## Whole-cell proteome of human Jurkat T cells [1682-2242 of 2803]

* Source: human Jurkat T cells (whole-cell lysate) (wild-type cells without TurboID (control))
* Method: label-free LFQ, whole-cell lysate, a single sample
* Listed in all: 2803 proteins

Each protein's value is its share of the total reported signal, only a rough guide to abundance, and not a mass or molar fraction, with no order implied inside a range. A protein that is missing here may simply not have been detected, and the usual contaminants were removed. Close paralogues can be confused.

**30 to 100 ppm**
* ABHD10, Palmitoyl-protein thioesterase ABHD10, mitochondrial
* ABI1, Abl interactor 1
* ABLIM1, Actin-binding LIM protein 1
* ACOX1, Peroxisomal acyl-coenzyme A oxidase 1
* ACSF3, Malonate--CoA ligase ACSF3, mitochondrial
* ACTR1B, Beta-centractin
* AFG2A, ATPase family gene 2 protein homolog A
* AGO2, Protein argonaute-2
* ANKHD1, Ankyrin repeat and KH domain-containing protein 1
* AP3B1, AP-3 complex subunit beta-1
* ARFGAP1, ADP-ribosylation factor GTPase-activating protein 1
* ARFIP1, Arfaptin-1
* ARID2, AT-rich interactive domain-containing protein 2
* ARL1, ADP-ribosylation factor-like protein 1
* ARMT1, Damage-control phosphatase ARMT1
* ASNS, Asparagine synthetase [glutamine-hydrolyzing]
* ATP2B4/ATP2B1, Plasma membrane calcium-transporting ATPase 4
* ATP6V1C1, V-type proton ATPase subunit C 1
* ATP6V1D, V-type proton ATPase subunit D
* ATP6V1H, V-type proton ATPase subunit H
* BABAM1, BRISC and BRCA1-A complex member 1
* BANF1, Barrier-to-autointegration factor
* BCL7A, B-cell CLL/lymphoma 7 protein family member A
* BIN2, Bridging integrator 2
* BRD4, Bromodomain-containing protein 4
* CAMK2G, Calcium/calmodulin-dependent protein kinase type II subunit gamma
* CARM1, Histone-arginine methyltransferase CARM1
* CC2D1A, Coiled-coil and C2 domain-containing protein 1A
* CCNB1, G2/mitotic-specific cyclin-B1
* CCNT1, Cyclin-T1
* CCZ1/CCZ1B, Vacuolar fusion protein CCZ1 homolog
* CD3E, T-cell surface glycoprotein CD3 epsilon chain
* CDC16, Cell division cycle protein 16 homolog
* CDC27, Cell division cycle protein 27 homolog
* CDC40, Pre-mRNA-processing factor 17
* CDK12, Cyclin-dependent kinase 12
* CEP97, Centrosomal protein of 97 kDa
* CFDP1, Craniofacial development protein 1
* CGGBP1, CGG triplet repeat-binding protein 1
* CHTF18, Chromosome transmission fidelity protein 18 homolog
* CIAO2B, Cytosolic iron-sulfur assembly component 2B
* CKS1B, Cyclin-dependent kinases regulatory subunit 1
* CMPK2, UMP-CMP kinase 2, mitochondrial
* CNOT3, CCR4-NOT transcription complex subunit 3
* CNPY3, Protein canopy homolog 3
* CPSF4, Cleavage and polyadenylation specificity factor subunit 4
* CSTF1, Cleavage stimulation factor subunit 1
* CWC15, Spliceosome-associated protein CWC15 homolog
* CWC27, Spliceosome-associated protein CWC27 homolog
* DCTN3, Dynactin subunit 3
* DCTN4, Dynactin subunit 4
* DCUN1D1, DCN1-like protein 1
* DCXR, L-xylulose reductase
* DDX27, Probable ATP-dependent RNA helicase DDX27
* DFFA, DNA fragmentation factor subunit alpha
* DHX36, ATP-dependent DNA/RNA helicase DHX36
* DIDO1, Death-inducer obliterator 1
* DNAAF5, Dynein axonemal assembly factor 5
* DNAJC13, DnaJ homolog subfamily C member 13
* DNAJC3, DnaJ homolog subfamily C member 3
* ECI2, Enoyl-CoA delta isomerase 2
* EFHD2, EF-hand domain-containing protein D2
* EIF2AK2, Interferon-induced, double-stranded RNA-activated protein kinase
* EIF2B4, Translation initiation factor eIF2B subunit delta
* EIF2D, Eukaryotic translation initiation factor 2D
* EPHX2, Bifunctional epoxide hydrolase 2
* ERCC3, General transcription and DNA repair factor IIH helicase/translocase subunit XPB
* ERCC6L, DNA excision repair protein ERCC-6-like
* ETFA, Electron transfer flavoprotein subunit alpha, mitochondrial
* EXOSC1, Exosome complex component CSL4
* EXOSC2, Exosome complex component RRP4
* EXOSC3, Exosome complex component RRP40
* EXOSC7, Exosome complex component RRP42
* FAH, Fumarylacetoacetase
* FAHD2A/FAHD2B, Oxaloacetate tautomerase FAHD2A, mitochondrial
* FBL, rRNA 2'-O-methyltransferase fibrillarin
* FDFT1, Squalene synthase
* FLI1, Friend leukemia integration 1 transcription factor
* FXR2, RNA-binding protein FXR2
* GALE, UDP-glucose 4-epimerase
* GALNT2, Polypeptide N-acetylgalactosaminyltransferase 2
* GCLM, Glutamate--cysteine ligase regulatory subunit
* GEMIN5, Gem-associated protein 5
* GID8, Glucose-induced degradation protein 8 homolog
* GINS4, DNA replication complex GINS protein SLD5
* GIT1, ARF GTPase-activating protein GIT1
* GLS, Glutaminase kidney isoform, mitochondrial
* GMDS, GDP-mannose 4,6 dehydratase
* GNAQ, Guanine nucleotide-binding protein G(q) subunit alpha
* GSDMD, Gasdermin-D
* GTF2F2, General transcription factor IIF subunit 2
* GTF3C1, General transcription factor 3C polypeptide 1
* GYS1, Glycogen [starch] synthase, muscle
* HDHD2, Haloacid dehalogenase-like hydrolase domain-containing protein 2
* HELZ, Probable helicase with zinc finger domain
* HEXA, Beta-hexosaminidase subunit alpha
* HEXB, Beta-hexosaminidase subunit beta
* HEXIM1, Protein HEXIM1
* HSBP1, Heat shock factor-binding protein 1
* IKBKG, NF-kappa-B essential modulator
* IRGQ, Immunity-related GTPase family Q protein
* ISOC1, Isochorismatase domain-containing protein 1
* ITGA4, Integrin alpha-4
* IWS1, Protein IWS1 homolog
* KIF22, Kinesin-like protein KIF22
* KIFBP, KIF-binding protein
* LAMTOR5, Ragulator complex protein LAMTOR5
* LARP4, La-related protein 4
* LAS1L, Ribosomal biogenesis protein LAS1L
* LSM12, Protein LSM12
* LSM14A, Protein LSM14 homolog A
* LUC7L, Putative RNA-binding protein Luc7-like 1
* LYPLA2, Acyl-protein thioesterase 2
* M0QYT0, RRM domain-containing protein
* MAP2K2, Dual specificity mitogen-activated protein kinase kinase 2
* MCRIP1, Mapk-regulated corepressor-interacting protein 1
* MGMT, Methylated-DNA--protein-cysteine methyltransferase
* MICOS13, MICOS complex subunit MIC13
* MPI, Mannose-6-phosphate isomerase
* MRE11, Double-strand break repair protein MRE11
* MRPL12, Large ribosomal subunit protein bL12m
* MTX2, Metaxin-2
* MVB12A, Multivesicular body subunit 12A
* NAA25, N-alpha-acetyltransferase 25, NatB auxiliary subunit
* NCAPG2, Condensin-2 complex subunit G2
* NIF3L1, NIF3-like protein 1
* NOC2L, Nucleolar complex protein 2 homolog
* NOL6, Nucleolar protein 6
* NUCKS1, Nuclear ubiquitous casein and cyclin-dependent kinase substrate 1
* NUP58, Nucleoporin p58/p45
* NXF1, Nuclear RNA export factor 1
* OGFR, Opioid growth factor receptor
* OTUD6B, Deubiquitinase OTUD6B
* PARN, Poly(A)-specific ribonuclease PARN
* PCF11, Pre-mRNA cleavage complex 2 protein Pcf11
* PELP1, Proline-, glutamic acid- and leucine-rich protein 1
* PGP, Glycerol-3-phosphate phosphatase
* PHIP, PH-interacting protein
* PLEC, Plectin
* PMM2, Phosphomannomutase 2
* PMVK, Phosphomevalonate kinase
* PNPT1, Polyribonucleotide nucleotidyltransferase 1, mitochondrial
* POLA1, DNA polymerase alpha catalytic subunit
* POLA2, DNA polymerase alpha subunit B
* POLR1A, DNA-directed RNA polymerase I subunit RPA1
* POLR1G, DNA-directed RNA polymerase I subunit RPA34
* PPAN, Suppressor of SWI4 1 homolog
* PPP1CC, Serine/threonine-protein phosphatase PP1-gamma catalytic subunit
* PPP1R2/PPP1R2B, Protein phosphatase inhibitor 2
* PPWD1, Peptidylprolyl isomerase domain and WD repeat-containing protein 1
* PRKACA, cAMP-dependent protein kinase catalytic subunit alpha
* PRKAR2A, cAMP-dependent protein kinase type II-alpha regulatory subunit
* PRKD2, Serine/threonine-protein kinase D2
* PUS7, Pseudouridylate synthase 7 homolog
* PWP1, Periodic tryptophan protein 1 homolog
* Q9Y2S0
* RAB2A, Ras-related protein Rab-2A
* RACGAP1, Rac GTPase-activating protein 1
* RAD50, DNA repair protein RAD50
* RAP1B/RAP1BL, Ras-related protein Rap-1b
* RASAL3, RAS protein activator like-3
* RBM22, Pre-mRNA-splicing factor RBM22
* RBM42, RNA-binding protein 42
* RIC8A, Chaperone Ric-8A
* RNF20, E3 ubiquitin-protein ligase BRE1A
* RPE, Ribulose-phosphate 3-epimerase
* RPN1, Dolichyl-diphosphooligosaccharide--protein glycosyltransferase subunit 1
* RRP1, Ribosomal RNA processing protein 1 homolog A
* RTCA, RNA 3'-terminal phosphate cyclase
* SAAL1, Protein SAAL1
* SAP30BP, SAP30-binding protein
* SBDS, Ribosome maturation protein SBDS
* SCFD1, Sec1 family domain-containing protein 1
* SDE2, Splicing regulator SDE2
* SDF2L1, Stromal cell-derived factor 2-like protein 1
* SEC24B, Protein transport protein Sec24B
* SEC31A, Protein transport protein Sec31A
* SLK, STE20-like serine/threonine-protein kinase
* SMARCAD1, SWI/SNF-related matrix-associated actin-dependent regulator of chromatin subfamily A containing DEAD/H box 1
* SMYD3, Histone-lysine N-methyltransferase SMYD3
* SNAPIN, SNARE-associated protein Snapin
* SNX27, Sorting nexin-27
* SPEN, Msx2-interacting protein
* SREK1, Splicing regulatory glutamine/lysine-rich protein 1
* SRSF4, Serine/arginine-rich splicing factor 4
* STRN3, Striatin-3
* STXBP1, Syntaxin-binding protein 1
* TCF7, Transcription factor 7
* TFAM, Transcription factor A, mitochondrial
* THOC7, THO complex subunit 7
* TKFC, Triokinase/FMN cyclase
* TMA16, Translation machinery-associated protein 16
* TNFAIP8, Tumor necrosis factor alpha-induced protein 8
* TOE1, Target of EGR1 protein 1
* TP53RK, EKC/KEOPS complex subunit TP53RK
* TPRKB, EKC/KEOPS complex subunit TPRKB
* TRIP12, E3 ubiquitin-protein ligase TRIP12
* UBE2L6, Ubiquitin/ISG15-conjugating enzyme E2 L6
* UCK2, Uridine-cytidine kinase 2
* UPF2, Regulator of nonsense transcripts 2
* URB1, Nucleolar pre-ribosomal-associated protein 1
* USP9X, Ubiquitin carboxyl-terminal hydrolase 9X
* UTP18, U3 small nucleolar RNA-associated protein 18 homolog
* VAPA, Vesicle-associated membrane protein-associated protein A
* VAV3, Guanine nucleotide exchange factor VAV3
* WAPL, Wings apart-like protein homolog
* WASF2, Actin-binding protein WASF2
* YKT6, Synaptobrevin homolog YKT6
* YRDC, Threonylcarbamoyl-AMP synthase
* YTHDF3, YTH domain-containing family protein 3
* YY1, Transcriptional repressor protein YY1
* ZFR, Zinc finger RNA-binding protein
* ZNF24, Zinc finger protein 24
* ZNF428, Zinc finger protein 428
* ZNF598, E3 ubiquitin-protein ligase ZNF598
* ZW10, Centromere/kinetochore protein zw10 homolog

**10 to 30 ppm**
* AAK1, AP2-associated protein kinase 1
* AAMP, Angio-associated migratory cell protein
* AAR2, Protein AAR2 homolog
* AATF, Protein AATF
* ABRAXAS2, BRISC complex subunit Abraxas 2
* ACSL4, Long-chain-fatty-acid--CoA ligase 4
* ADISSP, Adipose-secreted signaling protein
* ADK, Adenosine kinase
* AHCTF1, Protein ELYS
* AK6, Adenylate kinase isoenzyme 6
* ALDH16A1, Aldehyde dehydrogenase family 16 member A1
* ALKBH5, RNA demethylase ALKBH5
* ANKFY1, Rabankyrin-5
* ANKRD28, Serine/threonine-protein phosphatase 6 regulatory ankyrin repeat subunit A
* AP1S1, AP-1 complex subunit sigma-1A
* APPL1, DCC-interacting protein 13-alpha
* ARFGEF1, Brefeldin A-inhibited guanine nucleotide-exchange protein 1
* ARHGAP17, Rho GTPase-activating protein 17
* ARHGAP30, Rho GTPase-activating protein 30
* ARHGEF7, Rho guanine nucleotide exchange factor 7
* ARIH1, E3 ubiquitin-protein ligase ARIH1
* ARL2, ADP-ribosylation factor-like protein 2
* ARL2BP, ADP-ribosylation factor-like protein 2-binding protein
* ARMC1, Armadillo repeat-containing protein 1
* ASRGL1, Isoaspartyl peptidase/L-asparaginase
* ATG5, Autophagy protein 5
* ATP1B3, Sodium/potassium-transporting ATPase subunit beta-3
* ATP6V0D1, V-type proton ATPase subunit d 1
* ATP6V1F, V-type proton ATPase subunit F
* ATXN3, Ataxin-3
* AURKB, Aurora kinase B
* BAG5, BAG family molecular chaperone regulator 5
* BIRC5, Baculoviral IAP repeat-containing protein 5
* BRAT1, Integrator complex assembly factor BRAT1
* BRD2, Bromodomain-containing protein 2
* BRK1, Protein BRICK1
* C1orf52, UPF0690 protein C1orf52
* C2orf49, Ashwin
* C5orf22, UPF0489 protein C5orf22
* CA8, Carbonic anhydrase-related protein
* CARMIL2, Capping protein, Arp2/3 and myosin-I linker protein 2
* CASP3, Caspase-3
* CASP8, Caspase-8
* CBLL1, E3 ubiquitin-protein ligase Hakai
* CBX8, Chromobox protein homolog 8
* CCDC25, Coiled-coil domain-containing protein 25
* CCDC43, Coiled-coil domain-containing protein 43
* CCDC6, Coiled-coil domain-containing protein 6
* CDC23, Cell division cycle protein 23 homolog
* CDC45, Cell division control protein 45 homolog
* CDCA5, Sororin
* CDCA8, Borealin
* CDK7, Cyclin-dependent kinase 7
* CDKN2AIP, CDKN2A-interacting protein
* CEBPZ, CCAAT/enhancer-binding protein zeta
* CEP131, Centrosomal protein of 131 kDa
* CETN2, Centrin-2
* CETN3, Centrin-3
* CFAP20, Cilia- and flagella-associated protein 20
* CHAMP1, Chromosome alignment-maintaining phosphoprotein 1
* CHMP7, Charged multivesicular body protein 7
* CKAP2, Cytoskeleton-associated protein 2
* CMTR1, Cap-specific mRNA (nucleoside-2'-O-)-methyltransferase 1
* CNOT10, CCR4-NOT transcription complex subunit 10
* COA6, Cytochrome c oxidase assembly factor 6 homolog
* COMMD2, COMM domain-containing protein 2
* COMMD4, COMM domain-containing protein 4
* COMMD8, COMM domain-containing protein 8
* COMT, Catechol O-methyltransferase
* COPS7B, COP9 signalosome complex subunit 7b
* CPPED1, Serine/threonine-protein phosphatase CPPED1
* CRYBG1, Beta/gamma crystallin domain-containing protein 1
* CSTF3, Cleavage stimulation factor subunit 3
* CTSB, Cathepsin B
* CUEDC2, CUE domain-containing protein 2
* CUL4B, Cullin-4B
* CUSTOS, Protein CUSTOS
* DBR1, Lariat debranching enzyme
* DCAF7, DDB1- and CUL4-associated factor 7
* DCTPP1, dCTP pyrophosphatase 1
* DDX10, Probable ATP-dependent RNA helicase DDX10
* DDX19A/DDX19B, ATP-dependent RNA helicase DDX19A
* DDX20, Probable ATP-dependent RNA helicase DDX20
* DDX52, Probable ATP-dependent RNA helicase DDX52
* DDX55, ATP-dependent RNA helicase DDX55
* DDX56, Probable ATP-dependent RNA helicase DDX56
* DERPC, Decreased expression in renal and prostate cancer protein
* DHFR, Dihydrofolate reductase
* DHX29, ATP-dependent RNA helicase DHX29
* DHX8, ATP-dependent RNA helicase DHX8
* DLAT, Dihydrolipoyllysine-residue acetyltransferase component of pyruvate dehydrogenase complex, mitochondrial
* DLGAP5, Disks large-associated protein 5
* DPH5, Diphthine methyl ester synthase
* DPP9, Dipeptidyl peptidase 9
* DTYMK, Thymidylate kinase
* DYNLT1, Dynein light chain Tctex-type 1
* EED, Polycomb protein EED
* EIPR1, EARP and GARP complex-interacting protein 1
* EMC2, ER membrane protein complex subunit 2
* ERI1, 3'-5' exoribonuclease 1
* ERI3, ERI1 exoribonuclease 3
* EXOC7, Exocyst complex component 7
* EZH2, Histone-lysine N-methyltransferase EZH2
* FBXL12, F-box/LRR-repeat protein 12
* FERMT2, Fermitin family homolog 2
* FLYWCH2/FLYWCH1, FLYWCH family member 2
* FRYL, Protein furry homolog-like
* GAK, Cyclin-G-associated kinase
* GAR1, H/ACA ribonucleoprotein complex subunit 1
* GATD1, Glutamine amidotransferase-like class 1 domain-containing protein 1
* GATD3, Glutamine amidotransferase-like class 1 domain-containing protein 3, mitochondrial
* GET4, Golgi to ER traffic protein 4 homolog
* GIPC1, PDZ domain-containing protein GIPC1
* GLRX5, Glutaredoxin-related protein 5, mitochondrial
* GMIP, GEM-interacting protein
* GNG2, Guanine nucleotide-binding protein G(I)/G(S)/G(O) subunit gamma-2
* GNPDA2, Glucosamine-6-phosphate deaminase 2
* GOLPH3, Golgi phosphoprotein 3
* GPSM3, G-protein-signaling modulator 3
* GSE1, Genetic suppressor element 1
* GSK3A, Glycogen synthase kinase-3 alpha
* GSTK1, Glutathione S-transferase kappa 1
* GTF2E1, General transcription factor IIE subunit 1
* GTF3C2, General transcription factor 3C polypeptide 2
* GTF3C3, General transcription factor 3C polypeptide 3
* GTF3C5, General transcription factor 3C polypeptide 5
* GUK1, Guanylate kinase
* HAUS1, HAUS augmin-like complex subunit 1
* HAUS6, HAUS augmin-like complex subunit 6
* HDGFL3, Hepatoma-derived growth factor-related protein 3
* HGH1, Protein HGH1 homolog
* HMBS, Porphobilinogen deaminase
* HNRNPLL, Heterogeneous nuclear ribonucleoprotein L-like
* HOOK3, Protein Hook homolog 3
* HPCAL1, Hippocalcin-like protein 1
* HSF1, Heat shock factor protein 1
* IKBKB, Inhibitor of nuclear factor kappa-B kinase subunit beta
* IMP3, U3 small nucleolar ribonucleoprotein protein IMP3
* IMPDH1, Inosine-5'-monophosphate dehydrogenase 1
* INCENP, Inner centromere protein
* INF2, Inverted formin-2
* INPP4A, Inositol polyphosphate-4-phosphatase type I A
* INTS3, Integrator complex subunit 3
* INTS9, Integrator complex subunit 9
* IRF2BP1, Interferon regulatory factor 2-binding protein 1
* IRF3, Interferon regulatory factor 3
* IVNS1ABP, Influenza virus NS1A-binding protein
* KATNB1, Katanin p80 WD40 repeat-containing subunit B1
* KLC2, Kinesin light chain 2
* KRI1, Protein KRI1 homolog
* LAGE3, EKC/KEOPS complex subunit LAGE3
* LAMTOR3, Ragulator complex protein LAMTOR3
* LDAH, Lipid droplet-associated hydrolase
* LEO1, RNA polymerase-associated protein LEO1
* LMAN2, Vesicular integral-membrane protein VIP36
* LONP1, Lon protease homolog, mitochondrial
* LRBA, Lipopolysaccharide-responsive and beige-like anchor protein
* LRRC59, Leucine-rich repeat-containing protein 59
* LYSMD2, LysM and putative peptidoglycan-binding domain-containing protein 2
* LZTFL1, Leucine zipper transcription factor-like protein 1
* MAGED2, Melanoma-associated antigen D2
* MAP1LC3B/MAP1LC3B2/MAP1LC3A, Microtubule-associated protein 1 light chain 3 beta
* MAP1S, Microtubule-associated protein 1S
* MBD3, Methyl-CpG-binding domain protein 3
* MEN1, Menin
* MEPCE, 7SK snRNA methylphosphate capping enzyme
* METTL3, N(6)-adenosine-methyltransferase catalytic subunit METTL3
* MMTAG2, Multiple myeloma tumor-associated protein 2
* MPHOSPH10, U3 small nucleolar ribonucleoprotein protein MPP10
* MTHFS, 5-formyltetrahydrofolate cyclo-ligase
* NACC1, Nucleus accumbens-associated protein 1
* NCOR1, Nuclear receptor corepressor 1
* NDRG1, Protein NDRG1
* NDUFA5, NADH dehydrogenase [ubiquinone] 1 alpha subcomplex subunit 5
* NDUFAB1, Acyl carrier protein, mitochondrial
* NDUFS3, NADH dehydrogenase [ubiquinone] iron-sulfur protein 3, mitochondrial
* NEDD1, Protein NEDD1
* NFYC, Nuclear transcription factor Y subunit gamma
* NHLRC2, NHL repeat-containing protein 2
* NISCH, Nischarin
* NME7, Nucleoside diphosphate kinase homolog 7
* NOC3L, Nucleolar complex protein 3 homolog
* NOL10, Nucleolar protein 10
* NOL7, U3 small nucleolar RNA-associated protein NOL7
* NOL9, Polynucleotide 5'-hydroxyl-kinase NOL9
* NRAS/KRAS, GTPase NRas
* NT5DC1, 5'-nucleotidase domain-containing protein 1
* NUP188, Nucleoporin NUP188
* OARD1, ADP-ribose glycohydrolase OARD1
* OGFOD1, Prolyl 3-hydroxylase OGFOD1
* ORC4, Origin recognition complex subunit 4
* OSBPL9, Oxysterol-binding protein-related protein 9
* PACSIN2, Protein kinase C and casein kinase substrate in neurons protein 2
* PATL1, Protein PAT1 homolog 1
* PDE6D, Retinal rod rhodopsin-sensitive cGMP 3',5'-cyclic phosphodiesterase subunit delta
* PEA15, Astrocytic phosphoprotein PEA-15
* PFN2, Profilin-2
* PHC2, Polyhomeotic-like protein 2
* PICALM, Phosphatidylinositol-binding clathrin assembly protein
* PIK3R4, Phosphoinositide 3-kinase regulatory subunit 4
* PITPNA, Phosphatidylinositol transfer protein alpha isoform
* PLS1, Plastin-1
* PNO1, RNA-binding protein PNO1
* PNPO, Pyridoxine-5'-phosphate oxidase
* POLB, DNA polymerase beta
* POLR2I, DNA-directed RNA polymerase II subunit RPB9
* POP1, Ribonucleases P/MRP protein subunit POP1
* PPCS, Phosphopantothenate--cysteine ligase
* PPM1F, Protein phosphatase 1F
* PPP1R11, E3 ubiquitin-protein ligase PPP1R11
* PPP1R9B, Neurabin-2
* PPP2R5C, Serine/threonine-protein phosphatase 2A 56 kDa regulatory subunit gamma isoform
* PPP2R5E, Serine/threonine-protein phosphatase 2A 56 kDa regulatory subunit epsilon isoform
* PRC1, Protein regulator of cytokinesis 1
* PRDX4, Peroxiredoxin-4
* PRIM1, DNA primase small subunit
* PRIM2, DNA primase large subunit
* PRKCB, Protein kinase C beta type
* PRP4K, Serine/threonine-protein kinase PRP4 homolog
* PSME3IP1, PSME3-interacting protein
* PSPH, Phosphoserine phosphatase
* PTPN2, Tyrosine-protein phosphatase non-receptor type 2
* PTPN7, Tyrosine-protein phosphatase non-receptor type 7
* PUM1, Pumilio homolog 1
* PURA, Transcriptional activator protein Pur-alpha
* PURB, Transcriptional regulator protein Pur-beta
* PYCR1, Pyrroline-5-carboxylate reductase 1, mitochondrial
* PYM1, Partner of Y14 and mago
* QKI, KH domain-containing RNA-binding protein QKI
* QTRT1, Queuine tRNA-ribosyltransferase catalytic subunit 1
* QTRT2, Queuine tRNA-ribosyltransferase accessory subunit 2
* RAB10, Ras-related protein Rab-10
* RANBP9, Ran-binding protein 9
* RBM12B, RNA-binding protein 12B
* RBM15B, Putative RNA-binding protein 15B
* RBM33, RNA-binding protein 33
* RBM5, RNA-binding protein 5
* REPS1, RalBP1-associated Eps domain-containing protein 1
* RIOK2, Serine/threonine-protein kinase RIO2
* RPL7L1, Ribosomal protein uL30-like
* RPP40, Ribonuclease P protein subunit p40
* RPS4Y1, Small ribosomal subunit protein eS4, Y isoform 1
* RRS1, Ribosome biogenesis regulatory protein homolog
* RSBN1L, Lysine-specific demethylase RSBN1L
* RSRC2, Arginine/serine-rich coiled-coil protein 2
* RWDD1, RWD domain-containing protein 1
* SBNO1, Protein strawberry notch homolog 1
* SCAMP1, Secretory carrier-associated membrane protein 1
* SCML2, Sex comb on midleg-like protein 2
* SDHB, Succinate dehydrogenase [ubiquinone] iron-sulfur subunit, mitochondrial
* SEC23IP, SEC23-interacting protein
* SELENOH, Selenoprotein H
* SENP3, Sentrin-specific protease 3
* SEPTIN11, Septin-11
* SEPTIN5, Septin-5
* SH3GL1, Endophilin-A2
* SH3KBP1, SH3 domain-containing kinase-binding protein 1
* SIT1, Signaling threshold-regulating transmembrane adapter 1
* SIX6/SIX3, Homeobox protein SIX6
* SLBP, Histone RNA hairpin-binding protein
* SLC4A1AP, Kanadaptin
* SLC7A5, Large neutral amino acids transporter small subunit 1
* SLIRP, SRA stem-loop-interacting RNA-binding protein, mitochondrial
* SLU7, Pre-mRNA-splicing factor SLU7
* SMC6, Structural maintenance of chromosomes protein 6
* SMIM24, Small integral membrane protein 24
* SNAP23, Synaptosomal-associated protein 23
* SNRNP27, U4/U6.U5 small nuclear ribonucleoprotein 27 kDa protein
* SNX17, Sorting nexin-17
* SNX6, Sorting nexin-6
* SORBS3, Vinexin
* SP3, Transcription factor Sp3
* SPAG9, C-Jun-amino-terminal kinase-interacting protein 4
* SPIN1/SPIN3, Spindlin-1
* SPOUT1, 28S rRNA (uridine-N(3))-methyltransferase
* SRP19, Signal recognition particle 19 kDa protein
* SSBP2/SSBP3, Single-stranded DNA-binding protein 2
* STAMBP, STAM-binding protein
* STAT5B, Signal transducer and activator of transcription 5B
* STAU2, Double-stranded RNA-binding protein Staufen homolog 2
* SUCLA2, Succinate--CoA ligase [ADP-forming] subunit beta, mitochondrial
* SUZ12, Polycomb protein SUZ12
* SWAP70, Switch-associated protein 70
* SYPL1, Synaptophysin-like protein 1
* TAOK3, Serine/threonine-protein kinase TAO3
* TASOR, Protein TASOR
* TDP1, Tyrosyl-DNA phosphodiesterase 1
* TELO2, Telomere length regulation protein TEL2 homolog
* THUMPD3, tRNA (guanine(6)-N(2))-methyltransferase THUMP3
* TIGAR, Fructose-2,6-bisphosphatase TIGAR
* TIMM13, Mitochondrial import inner membrane translocase subunit Tim13
* TIMM9, Mitochondrial import inner membrane translocase subunit Tim9
* TMED10, Transmembrane emp24 domain-containing protein 10
* TMEM263, Transmembrane protein 263
* TOM1, Target of Myb1 membrane trafficking protein
* TOX, Thymocyte selection-associated high mobility group box protein TOX
* TPP1, Tripeptidyl-peptidase 1
* TRAPPC12, Trafficking protein particle complex subunit 12
* TRIM26, Tripartite motif-containing protein 26
* TRIM33, E3 ubiquitin-protein ligase TRIM33
* TRNT1, CCA tRNA nucleotidyltransferase 1, mitochondrial
* TSFM, Elongation factor Ts, mitochondrial
* TTC4, Tetratricopeptide repeat protein 4
* TTC5, Tetratricopeptide repeat protein 5
* TUBB3, Tubulin beta-3 chain
* TUBB4A, Tubulin beta-4A chain
* TUBGCP2, Gamma-tubulin complex component 2
* TUBGCP3, Gamma-tubulin complex component 3
* TXLNG, Gamma-taxilin
* TXNDC12, Thioredoxin domain-containing protein 12
* TXNDC9, Thioredoxin domain-containing protein 9
* UAP1, UDP-N-acetylhexosamine pyrophosphorylase
* UBE2A, Ubiquitin-conjugating enzyme E2 A
* UBLCP1, Ubiquitin-like domain-containing CTD phosphatase 1
* UBQLN4, Ubiquilin-4
* UNC45A, Protein unc-45 homolog A
* USP19, Ubiquitin carboxyl-terminal hydrolase 19
* USP4, Ubiquitin carboxyl-terminal hydrolase 4
* UTP3, Something about silencing protein 10
* UTP6, U3 small nucleolar RNA-associated protein 6 homolog
* VAC14, Protein VAC14 homolog
* VASP, Vasodilator-stimulated phosphoprotein
* VIRMA, Protein virilizer homolog
* VPS36, Vacuolar protein-sorting-associated protein 36
* WAC, WW domain-containing adapter protein with coiled-coil
* WAS, Actin nucleation-promoting factor WAS
* WDR18, WD repeat-containing protein 18
* WDR44, WD repeat-containing protein 44
* WDR46, WD repeat-containing protein 46
* WDR70, WD repeat-containing protein 70
* WDR74, WD repeat-containing protein 74
* WRNIP1, ATPase WRNIP1
* WTAP, Pre-mRNA-splicing regulator WTAP
* XIRP2, Xin actin-binding repeat-containing protein 2
* XRCC4, DNA repair protein XRCC4
* ZC3H4, Zinc finger CCCH domain-containing protein 4
* ZC3HC1, Zinc finger C3HC-type protein 1
* ZFP91, E3 ubiquitin-protein ligase ZFP91
* ZMYM2, Zinc finger MYM-type protein 2
* ZMYM3, Zinc finger MYM-type protein 3
* ZNF384, Zinc finger protein 384
* ZNF622, Cytoplasmic 60S subunit biogenesis factor ZNF622
* ZNRD2, Protein ZNRD2
* ZWINT, Outer kinetochore KNL1 complex subunit ZWINT
* ZYX, Zyxin